# Soluble proteome of an epoxiconazole-enriched bacterial consortium grown on acetate (1 to 274 of 823)

A mixed bacterial community, first enriched on the fluorinated fungicide epoxiconazole, was grown in minimal salts medium fed weekly with acetate. It was grown without fungicide or with a single dose of epoxiconazole or fludioxonil, and sampled after 14 days. Cells were broken by bead-beating and sonication in a mild Tris buffer, and this soluble (hydrophilic) extract is profiled here with all culture conditions taken together. Proteins were matched against sequences predicted from the community's metagenome and against bacterial Swiss-Prot entries, so each species name is the closest database match and not a confirmed member.

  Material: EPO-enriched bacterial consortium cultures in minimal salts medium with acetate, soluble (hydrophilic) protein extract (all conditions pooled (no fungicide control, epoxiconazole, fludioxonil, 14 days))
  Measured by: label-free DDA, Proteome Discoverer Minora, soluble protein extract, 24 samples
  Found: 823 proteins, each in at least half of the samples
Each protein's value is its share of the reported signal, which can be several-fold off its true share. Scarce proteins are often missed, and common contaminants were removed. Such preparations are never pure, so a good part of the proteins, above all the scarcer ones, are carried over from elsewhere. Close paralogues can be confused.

atpA (ATP synthase subunit alpha) from Acidovorax sp.: 7%, known location: cell inner membrane; groEL (Chaperonin GroEL) from Delftia acidovorans: 6.7%, known location: cytoplasm; mdh (Malate dehydrogenase) from Delftia acidovorans: 4.6%; tuf1 (Elongation factor Tu 1) from Acidovorax sp.: 3.8%, known location: cytoplasm; ahpC (Alkyl hydroperoxide reductase C) from Pseudomonas aeruginosa: 3.2%, known location: cytoplasm and secreted; sucC (Succinate--CoA ligase [ADP-forming] subunit beta) from Delftia acidovorans: 2.6%; acpP (Acyl carrier protein) from Acidovorax ebreus: 2.5%, known location: cytoplasm; atpD (ATP synthase subunit beta) from Acidovorax sp.: 2.5%, known location: cell inner membrane.
moxF (Methanol dehydrogenase [cytochrome c] subunit 1) from Methylorubrum extorquens: 2%, known location: cell inner membrane; dnaK (Chaperone protein DnaK) from Acidovorax sp.: 1.5%; atpD (ATP synthase subunit beta) from Paracidovorax citrulli: 1.4%, known location: cell inner membrane; fusA (Elongation factor G) from Acidovorax ebreus: 1.4%, known location: cytoplasm; rplB (Large ribosomal subunit protein uL2) from Delftia acidovorans: 1.4%; P38539 (Methanol dehydrogenase [cytochrome c] subunit 1) from Methylophilus methylotrophus: 1.3%, known location: cell inner membrane; rpoB (DNA-directed RNA polymerase subunit beta) from Delftia acidovorans: 1.3%; atpD (ATP synthase subunit beta) from Aliarcobacter butzleri: 1.3%, known location: cell inner membrane.
rpoC (DNA-directed RNA polymerase subunit beta') from Delftia acidovorans: 1.3%; eno (Enolase) from Cupriavidus necator: 1.2%, known location: cytoplasm and secreted; aprA (Adenylylsulfate reductase subunit alpha) from Megalodesulfovibrio gigas: 1.2%, known location: cytoplasm; pnp (Polyribonucleotide nucleotidyltransferase) from Delftia acidovorans: 1%, known location: cytoplasm; ndk (Nucleoside diphosphate kinase) from Methylibium petroleiphilum: 1%, known location: cytoplasm; atpA (ATP synthase subunit alpha) from Aliarcobacter butzleri: 0.96%, known location: cell inner membrane; gapA (Glyceraldehyde-3-phosphate dehydrogenase) from Ralstonia nicotianae: 0.84%, known location: cytoplasm; tuf1 (Elongation factor Tu) from Neisseria gonorrhoeae: 0.84%, known location: cytoplasm.
rplR (Large ribosomal subunit protein uL18) from Delftia acidovorans: 0.83%; rplA (Large ribosomal subunit protein uL1) from Paracidovorax citrulli: 0.72%; ahcY (Adenosylhomocysteinase) from Acidovorax ebreus: 0.67%, known location: cytoplasm; tig (Trigger factor) from Delftia acidovorans: 0.63%, known location: cytoplasm; glcB (Malate synthase G) from Delftia acidovorans: 0.62%, known location: cytoplasm; rplE (Large ribosomal subunit protein uL5) from Delftia acidovorans: 0.61%; groEL (Chaperonin GroEL) from Bartonella quintana: 0.61%, known location: cytoplasm; tuf1 (Elongation factor Tu) from Paracidovorax citrulli: 0.58%, known location: cytoplasm.
rplC (Large ribosomal subunit protein uL3) from Delftia acidovorans: 0.57%; ilvC (Ketol-acid reductoisomerase (NADP(+))) from Delftia acidovorans: 0.57%; atpD (ATP synthase subunit beta) from Dechloromonas aromatica: 0.49%, known location: cell inner membrane; acsA (Acetyl-coenzyme A synthetase) from Cupriavidus necator: 0.48%; rpsT (Small ribosomal subunit protein bS20) from Variovorax paradoxus: 0.48%; rplN (Large ribosomal subunit protein uL14) from Delftia acidovorans: 0.48%; atpA (ATP synthase subunit alpha) from Methylobacillus flagellatus: 0.48%, known location: cell inner membrane; atpG (ATP synthase gamma chain) from Delftia acidovorans: 0.47%, known location: cell inner membrane.
groES (Co-chaperonin GroES) from Delftia acidovorans: 0.46%, known location: cytoplasm; acpP (Acyl carrier protein) from Methylobacillus flagellatus: 0.46%, known location: cytoplasm; rplS (Large ribosomal subunit protein bL19) from Paracidovorax citrulli: 0.44%; sucC (Succinate--CoA ligase [ADP-forming] subunit beta) from Bordetella petrii: 0.43%; tsf (Elongation factor Ts) from Acidovorax sp.: 0.41%, known location: cytoplasm; rplV (Large ribosomal subunit protein uL22) from Delftia acidovorans: 0.41%; rplJ (Large ribosomal subunit protein uL10) from Delftia acidovorans: 0.41%; gdhA (NADP-specific glutamate dehydrogenase) from Salmonella typhimurium: 0.4%.
rpsB (Small ribosomal subunit protein uS2) from Acidovorax sp.: 0.39%; rpsC (Small ribosomal subunit protein uS3) from Acidovorax sp.: 0.39%; icd (Isocitrate dehydrogenase [NADP]) from Corynebacterium efficiens: 0.38%; fusA (Elongation factor G 1) from Shewanella oneidensis: 0.38%, known location: cytoplasm; tuf1 (Elongation factor Tu) from Azoarcus sp.: 0.38%, known location: cytoplasm; groEL (Chaperonin GroEL) from Methylobacillus flagellatus: 0.38%, known location: cytoplasm; adk (Adenylate kinase) from Paracidovorax citrulli: 0.38%, known location: cytoplasm; rpsJ (Small ribosomal subunit protein uS10) from Paracidovorax citrulli: 0.37%.
ppa (Inorganic pyrophosphatase) from Vibrio cholerae: 0.36%, known location: cytoplasm; rpsK (Small ribosomal subunit protein uS11) from Verminephrobacter eiseniae: 0.36%; atoB (Acetyl-CoA acetyltransferase) from Pseudomonas aeruginosa: 0.35%, known location: cytoplasm; Reut_A2057 (3-hydroxylaminophenol mutase) from Cupriavidus pinatubonensis: 0.35%; fusA (Elongation factor G) from Paracidovorax citrulli: 0.35%, known location: cytoplasm; rplL (Large ribosomal subunit protein bL12) from Polaromonas sp.: 0.34%; rpoA (DNA-directed RNA polymerase subunit alpha) from Delftia acidovorans: 0.34%; rplL (Large ribosomal subunit protein bL12) from Brucella ovis: 0.33%.
tuf (Elongation factor Tu) from Flavobacterium johnsoniae: 0.33%, known location: cytoplasm; rplR (Large ribosomal subunit protein uL18) from Burkholderia multivorans: 0.32%; rpsG (Small ribosomal subunit protein uS7) from Acidovorax ebreus: 0.32%; odhA (2-oxoglutarate dehydrogenase E1 component) from Cupriavidus necator: 0.32%; atpA (ATP synthase subunit alpha) from Verminephrobacter eiseniae: 0.31%, known location: cell inner membrane; atpA (ATP synthase subunit alpha) from Pseudoalteromonas translucida: 0.31%, known location: cell inner membrane; phaP (Phasin) from Delftia acidovorans: 0.31%, known location: cytoplasmic granule; rpoC (DNA-directed RNA polymerase subunit beta') from Methylobacillus flagellatus: 0.31%.
argH (Argininosuccinate lyase) from Acidovorax ebreus: 0.3%, known location: cytoplasm; metN (Methionine import ATP-binding protein MetN) from Albidiferax ferrireducens: 0.29%, known location: cell inner membrane; rpsM (Small ribosomal subunit protein uS13) from Polaromonas sp.: 0.28%; hfq (RNA-binding protein Hfq) from Methylobacillus flagellatus: 0.28%; tuf2 (Elongation factor Tu 2) from Methylobacillus flagellatus: 0.26%, known location: cytoplasm; fusA (Elongation factor G) from Methylobacillus flagellatus: 0.25%, known location: cytoplasm; argG (Argininosuccinate synthase) from Delftia acidovorans: 0.25%, known location: cytoplasm; gltA (Citrate synthase) from Bartonella doshiae: 0.24%.
rplO (Large ribosomal subunit protein uL15) from Methylobacillus flagellatus: 0.24%; rplP (Large ribosomal subunit protein uL16) from Delftia acidovorans: 0.24%; tig (Trigger factor) from Polaromonas sp.: 0.24%, known location: cytoplasm; efp (Elongation factor P) from Acidovorax ebreus: 0.23%, known location: cytoplasm; rpsH (Small ribosomal subunit protein uS8) from Verminephrobacter eiseniae: 0.23%; glyA1 (Serine hydroxymethyltransferase 1) from Ralstonia nicotianae: 0.23%, known location: cytoplasm; metE (5-methyltetrahydropteroyltriglutamate--homocysteine methyltransferase) from Paraburkholderia phymatum: 0.23%; ahcY (Adenosylhomocysteinase) from Ralstonia nicotianae: 0.22%, known location: cytoplasm.
rpsC (Small ribosomal subunit protein uS3) from Methylibium petroleiphilum: 0.22%; ilvC (Ketol-acid reductoisomerase (NADP(+))) from Aliarcobacter butzleri: 0.21%; rpsG (Small ribosomal subunit protein uS7) from Aliarcobacter butzleri: 0.21%; aspS (Aspartate--tRNA(Asp/Asn) ligase) from Delftia acidovorans: 0.21%, known location: cytoplasm; adk (Adenylate kinase) from Neisseria cinerea: 0.21%, known location: cytoplasm; dnaK (Chaperone protein DnaK) from Variovorax paradoxus: 0.21%; rmpA (3-hexulose-6-phosphate synthase) from Methylomonas aminofaciens: 0.2%; rpoB (DNA-directed RNA polymerase subunit beta) from Methylobacillus flagellatus: 0.2%.
fumC (Fumarate hydratase class II) from Ralstonia nicotianae: 0.2%, known location: cytoplasm; rplI (Large ribosomal subunit protein bL9) from Paraburkholderia phytofirmans: 0.2%; eno (Enolase) from Paracidovorax citrulli: 0.2%, known location: cytoplasm and secreted; atpF (ATP synthase subunit b) from Methylobacillus flagellatus: 0.19%, known location: cell inner membrane; sucB (Dihydrolipoyllysine-residue succinyltransferase component of 2-oxoglutarate dehydrogenase complex) from Cupriavidus necator: 0.19%; ilvC (Ketol-acid reductoisomerase (NADP(+))) from Paracidovorax citrulli: 0.18%; glmS (Glutamine--fructose-6-phosphate aminotransferase [isomerizing]) from Bordetella pertussis: 0.17%, known location: cytoplasm; purA (Adenylosuccinate synthetase) from Paracidovorax citrulli: 0.17%, known location: cytoplasm.
atpF (ATP synthase subunit b) from Acidovorax sp.: 0.17%, known location: cell inner membrane; rplA (Large ribosomal subunit protein uL1) from Methylococcus capsulatus: 0.17%; rplK (Large ribosomal subunit protein uL11) from Delftia acidovorans: 0.17%; rplT (Large ribosomal subunit protein bL20) from Verminephrobacter eiseniae: 0.17%; clpB (Chaperone protein ClpB) from Ralstonia nicotianae: 0.16%, known location: cytoplasm; pnp (Polyribonucleotide nucleotidyltransferase) from Acidovorax ebreus: 0.16%, known location: cytoplasm; ahcY (Adenosylhomocysteinase) from Herminiimonas arsenicoxydans: 0.16%, known location: cytoplasm; rplD (Large ribosomal subunit protein uL4) from Acidovorax sp.: 0.16%.
rplO (Large ribosomal subunit protein uL15) from Variovorax paradoxus: 0.16%; glcB (Malate synthase G) from Brucella ovis: 0.15%, known location: cytoplasm; guaB (Inosine-5'-monophosphate dehydrogenase) from Halalkalibacterium halodurans: 0.15%; hfq (RNA-binding protein Hfq) from Janthinobacterium sp.: 0.15%; glyA (Serine hydroxymethyltransferase) from Methylobacillus flagellatus: 0.15%, known location: cytoplasm; infB (Translation initiation factor IF-2) from Acidovorax sp.: 0.15%, known location: cytoplasm; aceE (Pyruvate dehydrogenase E1 component) from Pseudomonas aeruginosa: 0.14%; pnp (Polyribonucleotide nucleotidyltransferase) from Paracidovorax citrulli: 0.14%, known location: cytoplasm.
rpsB (Small ribosomal subunit protein uS2) from Delftia acidovorans: 0.14%; leuA (2-isopropylmalate synthase) from Polaromonas sp.: 0.14%, known location: cytoplasm; pckG (Phosphoenolpyruvate carboxykinase [GTP]) from Bordetella bronchiseptica: 0.14%, known location: cytoplasm; atpA (ATP synthase subunit alpha) from Rhizobium leguminosarum: 0.14%, known location: cell inner membrane; rplJ (Large ribosomal subunit protein uL10) from Verminephrobacter eiseniae: 0.14%; rmpB (3-hexulose-6-phosphate isomerase) from Methylomonas aminofaciens: 0.14%; rpsL (Small ribosomal subunit protein uS12) from Acidovorax sp.: 0.14%; atpD (ATP synthase subunit beta) from Methylobacillus flagellatus: 0.14%, known location: cell inner membrane.
ndk (Nucleoside diphosphate kinase) from Alkalilimnicola ehrlichii: 0.14%, known location: cytoplasm; rplF (Large ribosomal subunit protein uL6) from Acidovorax ebreus: 0.14%; rpsR (Small ribosomal subunit protein bS18) from Paracidovorax citrulli: 0.13%; atpA (ATP synthase subunit alpha) from Lactobacillus acidophilus: 0.13%, known location: cell membrane; acnB (Aconitate hydratase B) from Salmonella typhimurium: 0.13%; rplD (Large ribosomal subunit protein uL4) from Paracidovorax citrulli: 0.13%; atpF (ATP synthase subunit b) from Polaromonas sp.: 0.13%, known location: cell inner membrane; groEL (Chaperonin GroEL) from Neisseria gonorrhoeae: 0.12%, found in 23 of 24, known location: cell outer membrane.
rplF (Large ribosomal subunit protein uL6) from Methylobacillus flagellatus: 0.12%; rpsC (Small ribosomal subunit protein uS3) from Verminephrobacter eiseniae: 0.12%; rpmB (Large ribosomal subunit protein bL28) from Acidovorax ebreus: 0.12%; rplB (Large ribosomal subunit protein uL2) from Methylobacillus flagellatus: 0.12%; rplD (Large ribosomal subunit protein uL4) from Methylobacillus flagellatus: 0.12%; rplY (Large ribosomal subunit protein bL25) from Acidovorax ebreus: 0.12%; adh (Aldehyde dehydrogenase) from Paracoccus denitrificans: 0.12%; hisF (Imidazole glycerol phosphate synthase subunit HisF) from Polaromonas sp.: 0.11%, known location: cytoplasm.
rpsU (Small ribosomal subunit protein bS21) from Leptothrix cholodnii: 0.11%; atpD (ATP synthase subunit beta) from Paramagnetospirillum magneticum: 0.11%, known location: cell inner membrane; htpG (Chaperone protein HtpG) from Albidiferax ferrireducens: 0.11%, known location: cytoplasm; groEL (Chaperonin GroEL) from Agrobacterium fabrum: 0.1%, known location: cytoplasm; rplO (Large ribosomal subunit protein uL15) from Verminephrobacter eiseniae: 0.1%; atpD2 (ATP synthase subunit beta 2) from Paraburkholderia xenovorans: 0.1%, found in 23 of 24, known location: cell inner membrane; pnp (Polyribonucleotide nucleotidyltransferase) from Methylobacillus flagellatus: 0.1%, known location: cytoplasm; guaC (GMP reductase) from Acidovorax ebreus: 0.099%.
ahpC (Alkyl hydroperoxide reductase C) from Escherichia coli: 0.098%, known location: cytoplasm; metK (S-adenosylmethionine synthase) from Dechloromonas aromatica: 0.098%, known location: cytoplasm; rpsU (Small ribosomal subunit protein bS21) from Delftia acidovorans: 0.097%; rplK (Large ribosomal subunit protein uL11) from Methylobacillus flagellatus: 0.095%; atpD (ATP synthase subunit beta) from Delftia acidovorans: 0.093%, known location: cell inner membrane; erpA (Putative iron-sulfur cluster insertion protein ErpA) from Paracidovorax citrulli: 0.091%; rpoC (DNA-directed RNA polymerase subunit beta') from Aliarcobacter butzleri: 0.091%; ahcY (Adenosylhomocysteinase) from Variovorax paradoxus: 0.09%, known location: cytoplasm.
rplN (Large ribosomal subunit protein uL14) from Methylobacillus flagellatus: 0.087%; rplF (Large ribosomal subunit protein uL6) from Aliarcobacter butzleri: 0.087%; rpsE (Small ribosomal subunit protein uS5) from Aliarcobacter butzleri: 0.086%; tuf1 (Elongation factor Tu) from Aromatoleum aromaticum: 0.086%, known location: cytoplasm; rplS (Large ribosomal subunit protein bL19) from Methylobacillus flagellatus: 0.086%; rplE (Large ribosomal subunit protein uL5) from Methylobacillus flagellatus: 0.086%; nuoD (NADH-quinone oxidoreductase subunit D) from Delftia acidovorans: 0.084%, known location: cell inner membrane; eno (Enolase) from Methylobacillus flagellatus: 0.084%, known location: cytoplasm and secreted.
tal (Transaldolase) from Methylomonas aminofaciens: 0.083%, known location: cytoplasm; rpsE (Small ribosomal subunit protein uS5) from Methylobacillus flagellatus: 0.082%; rpsB (Small ribosomal subunit protein uS2) from Methylobacillus flagellatus: 0.082%; rpoC (DNA-directed RNA polymerase subunit beta') from Acidovorax ebreus: 0.081%; fabH (Beta-ketoacyl-[acyl-carrier-protein] synthase III) from Delftia acidovorans: 0.08%, known location: cytoplasm; rplY (Large ribosomal subunit protein bL25) from Nautilia profundicola: 0.079%; trpB (Tryptophan synthase beta chain) from Bordetella petrii: 0.079%; gyrB (Antibiotic resistant DNA gyrase subunit B) from Neisseria gonorrhoeae: 0.078%, known location: cytoplasm.
atpA2 (ATP synthase subunit alpha 2) from Dinoroseobacter shibae: 0.077%, found in 22 of 24, known location: cell inner membrane; nuoD (NADH-quinone oxidoreductase subunit D) from Paracidovorax citrulli: 0.077%, known location: cell inner membrane; tuf (Elongation factor Tu) from Moorella thermoacetica: 0.077%, known location: cytoplasm; atpA (ATP synthase subunit alpha) from Orientia tsutsugamushi: 0.076%, found in 22 of 24, known location: cell inner membrane; rpsD1 (Small ribosomal subunit protein uS4) from Methylobacillus flagellatus: 0.076%; rplY (Large ribosomal subunit protein bL25) from Methylobacillus flagellatus: 0.075%; rplK (Large ribosomal subunit protein uL11) from Polaromonas sp.: 0.075%; groEL (Chaperonin GroEL) from Acidovorax sp.: 0.074%, known location: cytoplasm.
nuoC (NADH-quinone oxidoreductase subunit C) from Delftia acidovorans: 0.074%, known location: cell inner membrane; glyA (Serine hydroxymethyltransferase) from Bordetella petrii: 0.073%, known location: cytoplasm; rpoB (DNA-directed RNA polymerase subunit beta) from Aliarcobacter butzleri: 0.072%; metK (S-adenosylmethionine synthase) from Methylibium petroleiphilum: 0.072%, known location: cytoplasm; atpD (ATP synthase subunit beta) from Agrobacterium fabrum: 0.071%, known location: cell inner membrane; rplN (Large ribosomal subunit protein uL14) from Aliarcobacter butzleri: 0.07%; rplQ (Large ribosomal subunit protein bL17) from Aliarcobacter butzleri: 0.07%; pyrG (CTP synthase) from Delftia acidovorans: 0.07%.
rpsD (Small ribosomal subunit protein uS4) from Aliarcobacter butzleri: 0.069%; rpsD (Small ribosomal subunit protein uS4) from Campylobacter concisus: 0.069%; tal (Transaldolase) from Methylibium petroleiphilum: 0.068%, known location: cytoplasm; rpoB (DNA-directed RNA polymerase subunit beta) from Acidovorax ebreus: 0.068%; ilvC (Ketol-acid reductoisomerase (NADP(+))) from Methylobacillus flagellatus: 0.068%; groES (Co-chaperonin GroES) from Polaromonas naphthalenivorans: 0.067%, found in 23 of 24, known location: cytoplasm; aspS (Aspartate--tRNA(Asp/Asn) ligase) from Cupriavidus pinatubonensis: 0.066%, known location: cytoplasm; prpE (Propionate--CoA ligase) from Escherichia coli: 0.066%.
rplQ (Large ribosomal subunit protein bL17) from Delftia acidovorans: 0.066%; dnaJ (Chaperone protein DnaJ) from Delftia acidovorans: 0.066%, known location: cytoplasm; tuf (Elongation factor Tu) from Mycolicibacterium gilvum: 0.065%, found in 21 of 24, known location: cytoplasm; argB (Acetylglutamate kinase) from Methylibium petroleiphilum: 0.064%, known location: cytoplasm; dnaK (Chaperone protein DnaK) from Methylovorus sp.: 0.064%; dnaK (Chaperone protein DnaK) from Methylobacillus flagellatus: 0.063%; rplC (Large ribosomal subunit protein uL3) from Methylobacillus flagellatus: 0.062%; atpA (ATP synthase subunit alpha) from Herminiimonas arsenicoxydans: 0.062%, known location: cell inner membrane.
rpsC (Small ribosomal subunit protein uS3) from Methylobacillus flagellatus: 0.061%; hppA (K(+)-insensitive pyrophosphate-energized proton pump) from Caulobacter vibrioides: 0.06%, found in 21 of 24, known location: cell inner membrane; tal (Transaldolase) from Agrobacterium fabrum: 0.059%, known location: cytoplasm; tuf (Elongation factor Tu) from Geobacillus sp.: 0.059%, known location: cytoplasm; rplV (Large ribosomal subunit protein uL22) from Methylobacillus flagellatus: 0.059%; tuf1 (Elongation factor Tu) from Bordetella avium: 0.059%, known location: cytoplasm; rpoB (DNA-directed RNA polymerase subunit beta) from Verminephrobacter eiseniae: 0.059%; groEL (Chaperonin GroEL) from Aliarcobacter butzleri: 0.058%, known location: cytoplasm.
rpsB (Small ribosomal subunit protein uS2) from Aliarcobacter butzleri: 0.058%; dnaK (Chaperone protein DnaK) from Aliarcobacter butzleri: 0.056%; aspS (Aspartate--tRNA(Asp/Asn) ligase) from Methylobacillus flagellatus: 0.056%, known location: cytoplasm; atpC (ATP synthase epsilon chain) from Acidovorax sp.: 0.056%, known location: cell inner membrane; metG (Methionine--tRNA ligase) from Acidovorax sp.: 0.056%, known location: cytoplasm; rplQ (Large ribosomal subunit protein bL17) from Methylobacillus flagellatus: 0.055%; rpsB (Small ribosomal subunit protein uS2) from Aromatoleum aromaticum: 0.055%; atpG (ATP synthase gamma chain) from Paracidovorax citrulli: 0.054%, known location: cell inner membrane.
pyrC (Dihydroorotase) from Delftia acidovorans: 0.053%; rplS (Large ribosomal subunit protein bL19) from Campylobacter curvus: 0.053%; tig (Trigger factor) from Paracidovorax citrulli: 0.053%, known location: cytoplasm; metK (S-adenosylmethionine synthase) from Paracidovorax citrulli: 0.052%, known location: cytoplasm; atpA (ATP synthase subunit alpha) from Phocaeicola vulgatus: 0.052%, known location: cell inner membrane; nuoD (NADH-quinone oxidoreductase subunit D) from Methylobacillus flagellatus: 0.052%, known location: cell inner membrane; atpA (ATP synthase subunit alpha) from Cytophaga hutchinsonii: 0.052%, found in 23 of 24, known location: cell inner membrane; secA (Protein translocase subunit SecA) from Methylobacillus flagellatus: 0.051%, known location: cell inner membrane and cytoplasm.
secA (Protein translocase subunit SecA) from Delftia acidovorans: 0.051%, known location: cell inner membrane and cytoplasm; ppc (Phosphoenolpyruvate carboxylase) from Verminephrobacter eiseniae: 0.05%; rplA (Large ribosomal subunit protein uL1) from Delftia acidovorans: 0.05%; ssb (Single-stranded DNA-binding protein) from Pseudomonas aeruginosa: 0.05%; rplT (Large ribosomal subunit protein bL20) from Methylobacillus flagellatus: 0.05%; secA (Protein translocase subunit SecA) from Acidovorax sp.: 0.049%, known location: cell inner membrane and cytoplasm; nuoI (NADH-quinone oxidoreductase subunit I) from Polaromonas sp.: 0.049%, known location: cell inner membrane; rplM (Large ribosomal subunit protein uL13) from Delftia acidovorans: 0.048%, found in 22 of 24.
rpmB (Large ribosomal subunit protein bL28) from Aliarcobacter butzleri: 0.048%; ilvD1 (Dihydroxy-acid dehydratase 1) from Burkholderia lata: 0.048%; metK (S-adenosylmethionine synthase) from Herminiimonas arsenicoxydans: 0.047%, known location: cytoplasm; rpsL (Small ribosomal subunit protein uS12) from Nitrosomonas eutropha: 0.047%; hutU (Urocanate hydratase) from Ralstonia nicotianae: 0.047%, known location: cytoplasm; dnaK (Chaperone protein DnaK) from Ralstonia pickettii: 0.046%; tuf (Elongation factor Tu) from Aliarcobacter butzleri: 0.046%, known location: cytoplasm; recA (Protein RecA) from Delftia acidovorans: 0.046%, known location: cytoplasm.
serS (Serine--tRNA ligase) from Paracidovorax citrulli: 0.045%, known location: cytoplasm; rpoA (DNA-directed RNA polymerase subunit alpha) from Methylobacillus flagellatus: 0.045%; proS (Proline--tRNA ligase) from Delftia acidovorans: 0.045%, known location: cytoplasm; frr (Ribosome-recycling factor) from Delftia acidovorans: 0.044%, known location: cytoplasm; pgk (Phosphoglycerate kinase) from Acidovorax ebreus: 0.043%, known location: cytoplasm; rplD (Large ribosomal subunit protein uL4) from Delftia acidovorans: 0.042%; aspS (Aspartate--tRNA ligase) from Pectobacterium carotovorum: 0.042%, known location: cytoplasm; sodB (Superoxide dismutase [Mn/Fe]) from Methylomonas sp.: 0.042%.
rpsG (Small ribosomal subunit protein uS7) from Methylobacillus flagellatus: 0.041%; secA (Protein translocase subunit SecA) from Actinobacillus succinogenes: 0.041%, known location: cell inner membrane and cytoplasm; rplA (Large ribosomal subunit protein uL1) from Methylobacillus flagellatus: 0.04%, found in 23 of 24; acnB (Aconitate hydratase B) from Pseudomonas aeruginosa: 0.04%; tolB (Tol-Pal system protein TolB) from Polaromonas sp.: 0.039%, known location: periplasm; atpA (ATP synthase subunit alpha) from Pasteurella multocida: 0.039%, known location: cell inner membrane; htpG (Chaperone protein HtpG) from Verminephrobacter eiseniae: 0.039%, known location: cytoplasm; rpoB (DNA-directed RNA polymerase subunit beta) from Burkholderia vietnamiensis: 0.039%.
clpX (ATP-dependent Clp protease ATP-binding subunit ClpX) from Delftia acidovorans: 0.039%; ompA (Outer membrane protein A) from Bordetella avium: 0.039%, known location: cell outer membrane; fbp1 (Fructose-1,6-bisphosphatase class 1 1) from Cupriavidus necator: 0.038%, known location: cytoplasm; hppA (K(+)-insensitive pyrophosphate-energized proton pump) from Rhodopseudomonas palustris: 0.038%, known location: cell membrane; carB (Carbamoyl phosphate synthase large chain) from Ralstonia nicotianae: 0.037%; hppA (K(+)-stimulated pyrophosphate-energized proton pump) from Carboxydothermus hydrogenoformans: 0.037%, known location: cell membrane; rplU (Large ribosomal subunit protein bL21) from Aliarcobacter butzleri: 0.037%; atpA (ATP synthase subunit alpha) from Pseudomonas aeruginosa: 0.037%, known location: cell inner membrane.
purC (Phosphoribosylaminoimidazole-succinocarboxamide synthase) from Albidiferax ferrireducens: 0.036%; metE (5-methyltetrahydropteroyltriglutamate--homocysteine methyltransferase) from Alcanivorax borkumensis: 0.036%.

The most abundant proteins are core bacterial machinery: ATP synthase subunits, the chaperones GroEL and DnaK, elongation factors and ribosomal proteins. Many of these appear several times because homologues from different community members are counted separately. Acetyl-CoA synthetase and malate synthase G, a glyoxylate-shunt enzyme, both rank fairly high, which fits growth on acetate as the main carbon source.